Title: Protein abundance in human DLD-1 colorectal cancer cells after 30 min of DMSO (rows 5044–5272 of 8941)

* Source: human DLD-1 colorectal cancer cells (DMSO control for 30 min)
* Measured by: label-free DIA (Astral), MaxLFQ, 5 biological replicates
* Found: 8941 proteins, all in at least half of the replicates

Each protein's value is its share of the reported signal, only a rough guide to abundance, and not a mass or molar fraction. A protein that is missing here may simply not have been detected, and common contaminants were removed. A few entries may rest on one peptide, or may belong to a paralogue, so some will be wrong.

5044. PARS2 – Probable proline--tRNA ligase, mitochondrial: 10 ppm
5045. NBEAL1 – Neurobeachin-like protein 1: 10 ppm
5046. SNTA1 – Alpha-1-syntrophin: 10 ppm, seen in 4 of 5
5047. MED21 – Mediator of RNA polymerase II transcription subunit 21: 10 ppm
5048. KDM4B – Lysine-specific demethylase 4B: 10 ppm
5049. LRRC20 – Leucine-rich repeat-containing protein 20: 10 ppm
5050. ELP5 – Elongator complex protein 5: 10 ppm
5051. NKAP – NF-kappa-B-activating protein: 10 ppm
5052. TRIOBP – TRIO and F-actin-binding protein: 10 ppm
5053. MAP3K7 – Mitogen-activated protein kinase kinase kinase 7: 10 ppm
5054. CD55 – Complement decay-accelerating factor: 10 ppm
5055. N4BP1 – NEDD4-binding protein 1: 10 ppm
5056. EEF2K – Eukaryotic elongation factor 2 kinase: 10 ppm
5057. ARAF – Serine/threonine-protein kinase A-Raf: 10 ppm
5058. FAM241B – Protein FAM241B: 10 ppm
5059. LENG9 – Leukocyte receptor cluster member 9: 10 ppm
5060. RBM4B – RNA-binding protein 4B: 10 ppm
5061. TBP – TATA-box-binding protein: 10 ppm
5062. MED20 – Mediator of RNA polymerase II transcription subunit 20: 10 ppm
5063. CNOT6 – CCR4-NOT transcription complex subunit 6: 10 ppm
5064. DMAC2L – ATP synthase subunit s, mitochondrial: 10 ppm
5065. MRPL21 – Large ribosomal subunit protein bL21m: 10 ppm
5066. ACTR3B – Actin-related protein 3B: 10 ppm
5067. DGUOK – Deoxyguanosine kinase, mitochondrial: 10 ppm
5068. MTMR1 – Phosphatidylinositol-3-phosphate phosphatase MTMR1: 10 ppm
5069. CNNM3 – Metal transporter CNNM3: 10 ppm
5070. CLN6 – Ceroid-lipofuscinosis neuronal protein 6: 10 ppm
5071. RAB32 – Ras-related protein Rab-32: 10 ppm
5072. ELMO2 – Engulfment and cell motility protein 2: 10 ppm
5073. SETX – Probable helicase senataxin: 10 ppm
5074. BLM – RecQ-like DNA helicase BLM: 10 ppm
5075. NHSL3 – NHS-like protein 3: 10 ppm
5076. COG1 – Conserved oligomeric Golgi complex subunit 1: 10 ppm
5077. RMC1 – Regulator of MON1-CCZ1 complex: 10 ppm
5078. SH3D19 – SH3 domain-containing protein 19: 10 ppm
5079. NUDT4B – Diphosphoinositol polyphosphate phosphohydrolase NUDT4B: 10 ppm
5080. P3H3 – Prolyl 3-hydroxylase 3: 10 ppm
5081. VPS37C – Vacuolar protein sorting-associated protein 37C: 10 ppm
5082. PIP5K1C – Phosphatidylinositol 4-phosphate 5-kinase type-1 gamma: 10 ppm
5083. HOMER1 – Homer protein homolog 1: 10 ppm
5084. MAEA – E3 ubiquitin-protein transferase MAEA: 10 ppm
5085. SYK – Tyrosine-protein kinase SYK: 10 ppm
5086. PALLD – Palladin: 10 ppm
5087. PIGBOS1 – Protein PIGBOS1: 10 ppm
5088. FAIM – Fas apoptotic inhibitory molecule 1: 10 ppm
5089. MPV17 – Mitochondrial inner membrane protein Mpv17: 10 ppm
5090. MKRN2 – E3 ubiquitin-protein ligase makorin-2: 10 ppm
5091. RALGAPB – Ral GTPase-activating protein subunit beta: 9.9 ppm
5092. IQGAP3 – Ras GTPase-activating-like protein IQGAP3: 9.9 ppm
5093. FGD3 – FYVE, RhoGEF and PH domain-containing protein 3: 9.9 ppm
5094. MYADM – Myeloid-associated differentiation marker: 9.9 ppm
5095. HECTD3 – E3 ubiquitin-protein ligase HECTD3: 9.9 ppm
5096. RANBP9 – Ran-binding protein 9: 9.9 ppm
5097. SNX7 – Sorting nexin-7: 9.9 ppm
5098. TRIT1 – tRNA dimethylallyltransferase: 9.9 ppm
5099. INTS11 – Integrator complex subunit 11: 9.9 ppm
5100. LRRC8C – Volume-regulated anion channel subunit LRRC8C: 9.9 ppm
5101. EYA3 – Protein phosphatase EYA3: 9.9 ppm
5102. TTI1 – TELO2-interacting protein 1 homolog: 9.9 ppm
5103. NAXD – ATP-dependent (S)-NAD(P)H-hydrate dehydratase: 9.9 ppm
5104. PHLDA2 – Pleckstrin homology-like domain family A member 2: 9.9 ppm
5105. GET1 – Guided entry of tail-anchored proteins factor 1: 9.9 ppm
5106. S100PBP – S100P-binding protein: 9.9 ppm
5107. TNRC6B – Trinucleotide repeat-containing gene 6B protein: 9.9 ppm
5108. SGPP1 – Sphingosine-1-phosphate phosphatase 1: 9.9 ppm
5109. NAA30 – N-alpha-acetyltransferase 30: 9.9 ppm
5110. CSNK1G3 – Casein kinase I isoform gamma-3: 9.9 ppm
5111. DYRK1A – Dual specificity tyrosine-phosphorylation-regulated kinase 1A: 9.9 ppm
5112. METTL17 – Ribosome assembly protein METTL17, mitochondrial: 9.9 ppm
5113. VMA22 – Vacuolar ATPase assembly protein VMA22: 9.9 ppm
5114. APTX – Aprataxin: 9.8 ppm
5115. FOXK2 – Forkhead box protein K2: 9.8 ppm
5116. TTC33 – Tetratricopeptide repeat protein 33: 9.8 ppm
5117. LRRC57 – Leucine-rich repeat-containing protein 57: 9.8 ppm
5118. ARID1B – AT-rich interactive domain-containing protein 1B: 9.8 ppm
5119. CAMSAP1 – Calmodulin-regulated spectrin-associated protein 1: 9.8 ppm
5120. CACHD1 – VWFA and cache domain-containing protein 1: 9.8 ppm
5121. LDAH – Lipid droplet-associated hydrolase: 9.8 ppm
5122. ERLEC1 – Endoplasmic reticulum lectin 1: 9.8 ppm
5123. TNKS – Poly [ADP-ribose] polymerase tankyrase-1: 9.8 ppm
5124. CIZ1 – Cip1-interacting zinc finger protein: 9.8 ppm
5125. CHTF18 – Chromosome transmission fidelity protein 18 homolog: 9.8 ppm
5126. SH3PXD2B – SH3 and PX domain-containing protein 2B: 9.8 ppm
5127. MSI1 – RNA-binding protein Musashi homolog 1: 9.8 ppm
5128. MRPS21 – Small ribosomal subunit protein bS21m: 9.8 ppm
5129. NEK7 – Serine/threonine-protein kinase Nek7: 9.8 ppm
5130. XPA – DNA repair protein complementing XP-A cells: 9.8 ppm
5131. SPAG1 – Sperm-associated antigen 1: 9.8 ppm
5132. RIGI – Antiviral innate immune response receptor RIG-I: 9.8 ppm
5133. TDRD7 – Tudor domain-containing protein 7: 9.8 ppm
5134. SPIN1 – Spindlin-1: 9.8 ppm
5135. MRM1 – rRNA methyltransferase 1, mitochondrial: 9.8 ppm
5136. DOCK1 – Dedicator of cytokinesis protein 1: 9.8 ppm
5137. CLP1 – Polyribonucleotide 5'-hydroxyl-kinase Clp1: 9.8 ppm
5138. NT5C3B – 7-methylguanosine phosphate-specific 5'-nucleotidase: 9.8 ppm
5139. NABP2 – SOSS complex subunit B1: 9.7 ppm
5140. ACTR6 – Actin-related protein 6: 9.7 ppm
5141. TRAPPC8 – Trafficking protein particle complex subunit 8: 9.7 ppm
5142. YTHDC2 – 3'-5' RNA helicase YTHDC2: 9.7 ppm
5143. DICER1 – Endoribonuclease Dicer: 9.7 ppm
5144. STARD9 – StAR-related lipid transfer protein 9: 9.7 ppm
5145. RBM38 – RNA-binding protein 38: 9.7 ppm
5146. YIF1B – Protein YIF1B: 9.7 ppm
5147. EXOC6B – Exocyst complex component 6B: 9.7 ppm
5148. COBLL1 – Cordon-bleu protein-like 1: 9.7 ppm
5149. CCDC32 – Coiled-coil domain-containing protein 32: 9.7 ppm
5150. FOXJ3 – Forkhead box protein J3: 9.7 ppm
5151. HAUS5 – HAUS augmin-like complex subunit 5: 9.7 ppm
5152. TARBP2 – RISC-loading complex subunit TARBP2: 9.7 ppm
5153. HDAC3 – Histone deacetylase 3: 9.7 ppm
5154. PLBD1 – Phospholipase B-like 1: 9.7 ppm
5155. SDC4 – Syndecan-4: 9.7 ppm
5156. TAF4 – Transcription initiation factor TFIID subunit 4: 9.7 ppm
5157. DNM1 – Dynamin-1: 9.7 ppm, seen in 4 of 5
5158. ALKBH7 – Alpha-ketoglutarate-dependent dioxygenase alkB homolog 7, mitochondrial: 9.6 ppm
5159. TWSG1 – Twisted gastrulation protein homolog 1: 9.6 ppm
5160. TANC1 – Protein TANC1: 9.6 ppm
5161. USP28 – Ubiquitin carboxyl-terminal hydrolase 28: 9.6 ppm
5162. FADS1 – Acyl-CoA (8-3)-desaturase: 9.6 ppm
5163. CDS1 – Phosphatidate cytidylyltransferase 1: 9.6 ppm
5164. WRAP53 – Telomerase Cajal body protein 1: 9.6 ppm
5165. SNX30 – Sorting nexin-30: 9.6 ppm
5166. MLST8 – Target of rapamycin complex subunit LST8: 9.6 ppm
5167. RANBP10 – Ran-binding protein 10: 9.6 ppm
5168. GLRX2 – Glutaredoxin-2, mitochondrial: 9.6 ppm
5169. PARP2 – Poly [ADP-ribose] polymerase 2: 9.6 ppm
5170. KIAA1217 – Sickle tail protein homolog: 9.6 ppm
5171. TP53I3 – Quinone oxidoreductase PIG3: 9.6 ppm
5172. INTS7 – Integrator complex subunit 7: 9.6 ppm
5173. MED12 – Mediator of RNA polymerase II transcription subunit 12: 9.6 ppm
5174. MTFP1 – Mitochondrial fission process protein 1: 9.6 ppm
5175. TSPAN4 – Tetraspanin-4: 9.6 ppm
5176. USP16 – Ubiquitin carboxyl-terminal hydrolase 16: 9.6 ppm
5177. IRF6 – Interferon regulatory factor 6: 9.6 ppm
5178. RNF170 – E3 ubiquitin-protein ligase RNF170: 9.6 ppm
5179. PDK1 – [Pyruvate dehydrogenase (acetyl-transferring)] kinase isozyme 1, mitochondrial: 9.5 ppm
5180. ZNF511 – Zinc finger protein 511: 9.5 ppm
5181. SYNE2 – Nesprin-2: 9.5 ppm
5182. PARL – Presenilin-associated rhomboid-like protein, mitochondrial: 9.5 ppm
5183. HJURP – Holliday junction recognition protein: 9.5 ppm
5184. CHCHD2 – Coiled-coil-helix-coiled-coil-helix domain-containing protein 2: 9.5 ppm
5185. RBSN – Rabenosyn-5: 9.5 ppm
5186. DDX19B – ATP-dependent RNA helicase DDX19B: 9.5 ppm
5187. NPC1 – NPC intracellular cholesterol transporter 1: 9.5 ppm
5188. IRF2 – Interferon regulatory factor 2: 9.5 ppm
5189. L3MBTL2 – Lethal(3)malignant brain tumor-like protein 2: 9.5 ppm
5190. SIAE – Sialate O-acetylesterase: 9.5 ppm
5191. PJA2 – E3 ubiquitin-protein ligase Praja-2: 9.5 ppm
5192. SEC14L2 – SEC14-like protein 2: 9.5 ppm
5193. GNB1L – Guanine nucleotide-binding protein subunit beta-like protein 1: 9.5 ppm
5194. OXLD1 – Oxidoreductase-like domain-containing protein 1: 9.5 ppm
5195. SECISBP2 – Selenocysteine insertion sequence-binding protein 2: 9.5 ppm
5196. HELZ – Probable helicase with zinc finger domain: 9.5 ppm
5197. GSTCD – Glutathione S-transferase C-terminal domain-containing protein: 9.4 ppm
5198. ERCC5 – DNA excision repair protein ERCC-5: 9.4 ppm
5199. YIF1A – Protein YIF1A: 9.4 ppm
5200. ALG13 – UDP-N-acetylglucosamine transferase subunit ALG13: 9.4 ppm
5201. KDM4A – Lysine-specific demethylase 4A: 9.4 ppm
5202. RAB3IP – Rab-3A-interacting protein: 9.4 ppm
5203. GCFC2 – Intron Large complex component GCFC2: 9.4 ppm
5204. SDR39U1 – Epimerase family protein SDR39U1: 9.4 ppm
5205. LONP2 – Lon protease homolog 2, peroxisomal: 9.4 ppm
5206. SLC12A4 – Solute carrier family 12 member 4: 9.4 ppm
5207. MRPL20 – Large ribosomal subunit protein bL20m: 9.4 ppm
5208. KRTCAP3 – Keratinocyte-associated protein 3: 9.4 ppm
5209. EAPP – E2F-associated phosphoprotein: 9.4 ppm
5210. RFT1 – Man(5)GlcNAc(2)-PP-dolichol translocation protein RFT1: 9.4 ppm
5211. RNF123 – E3 ubiquitin-protein ligase RNF123: 9.4 ppm
5212. GPAT3 – Glycerol-3-phosphate acyltransferase 3: 9.4 ppm
5213. ATP11B – Phospholipid-transporting ATPase IF: 9.4 ppm
5214. DNAJC16 – DnaJ homolog subfamily C member 16: 9.4 ppm
5215. SLC25A17 – Peroxisomal membrane protein PMP34: 9.4 ppm
5216. PHRF1 – PHD and RING finger domain-containing protein 1: 9.4 ppm
5217. SH3BGRL2 – SH3 domain-binding glutamic acid-rich-like protein 2: 9.4 ppm
5218. KHDC4 – KH homology domain-containing protein 4: 9.4 ppm
5219. SQOR – Sulfide:quinone oxidoreductase, mitochondrial: 9.4 ppm
5220. STX16 – Syntaxin-16: 9.4 ppm
5221. PARP9 – Protein mono-ADP-ribosyltransferase PARP9: 9.4 ppm
5222. IMUP – Immortalization up-regulated protein: 9.3 ppm
5223. SERINC3 – Serine incorporator 3: 9.3 ppm
5224. POLR3F – DNA-directed RNA polymerase III subunit RPC6: 9.3 ppm
5225. COBL – Protein cordon-bleu: 9.3 ppm
5226. RPTOR – Regulatory-associated protein of mTOR: 9.3 ppm
5227. RCOR3 – REST corepressor 3: 9.3 ppm
5228. WFS1 – Wolframin: 9.3 ppm
5229. PICK1 – PRKCA-binding protein: 9.3 ppm
5230. DHX33 – ATP-dependent RNA helicase DHX33: 9.3 ppm
5231. OGFRL1 – Opioid growth factor receptor-like protein 1: 9.3 ppm
5232. ATG2A – Autophagy-related protein 2 homolog A: 9.3 ppm
5233. NFKBIB – NF-kappa-B inhibitor beta: 9.3 ppm
5234. TSEN54 – tRNA-splicing endonuclease subunit Sen54: 9.3 ppm
5235. IKBKB – Inhibitor of nuclear factor kappa-B kinase subunit beta: 9.3 ppm
5236. RABEPK – Rab9 effector protein with kelch motifs: 9.3 ppm
5237. PHLDB2 – Pleckstrin homology-like domain family B member 2: 9.2 ppm
5238. GAB2 – GRB2-associated-binding protein 2: 9.2 ppm
5239. RREB1 – Ras-responsive element-binding protein 1: 9.2 ppm
5240. TCF20 – Transcription factor 20: 9.2 ppm
5241. ZMYM2 – Zinc finger MYM-type protein 2: 9.2 ppm
5242. RAB29 – Ras-related protein Rab-7L1: 9.2 ppm
5243. GPATCH3 – G patch domain-containing protein 3: 9.2 ppm
5244. IMPA2 – Inositol monophosphatase 2: 9.2 ppm
5245. PACS1 – Phosphofurin acidic cluster sorting protein 1: 9.2 ppm
5246. AKAP12 – A-kinase anchor protein 12: 9.2 ppm
5247. GLT8D1 – Glycosyltransferase 8 domain-containing protein 1: 9.2 ppm
5248. UBALD1 – UBA-like domain-containing protein 1: 9.2 ppm
5249. TMEM181 – Transmembrane protein 181: 9.2 ppm
5250. EHBP1 – EH domain-binding protein 1: 9.2 ppm
5251. LRRC8A – Volume-regulated anion channel subunit LRRC8A: 9.2 ppm
5252. MYO19 – Unconventional myosin-XIX: 9.2 ppm
5253. TRMT61B – tRNA (adenine(58)-N(1))-methyltransferase, mitochondrial: 9.2 ppm
5254. PTPRE – Receptor-type tyrosine-protein phosphatase epsilon: 9.2 ppm
5255. PLPP1 – Phospholipid phosphatase 1: 9.2 ppm
5256. TRAPPC6B – Trafficking protein particle complex subunit 6B: 9.2 ppm
5257. UIMC1 – BRCA1-A complex subunit RAP80: 9.2 ppm
5258. SAV1 – Protein salvador homolog 1: 9.1 ppm
5259. RILPL1 – RILP-like protein 1: 9.1 ppm
5260. ACTR8 – Actin-related protein 8: 9.1 ppm
5261. EIF2AK1 – Eukaryotic translation initiation factor 2-alpha kinase 1: 9.1 ppm
5262. TBC1D2 – TBC1 domain family member 2A: 9.1 ppm
5263. SLC41A3 – Solute carrier family 41 member 3: 9.1 ppm
5264. POLR3C – DNA-directed RNA polymerase III subunit RPC3: 9.1 ppm
5265. BMP2K – BMP-2-inducible protein kinase: 9.1 ppm
5266. FNDC3B – Fibronectin type III domain-containing protein 3B: 9.1 ppm
5267. KIF1C – Kinesin-like protein KIF1C: 9.1 ppm
5268. TRMU – Mitochondrial tRNA-specific 2-thiouridylase 1: 9.1 ppm
5269. PARP10 – Protein mono-ADP-ribosyltransferase PARP10: 9.1 ppm
5270. SORT1 – Sortilin: 9.1 ppm
5271. UBE2J1 – Ubiquitin-conjugating enzyme E2 J1: 9.1 ppm
5272. SCRN3 – Secernin-3: 9 ppm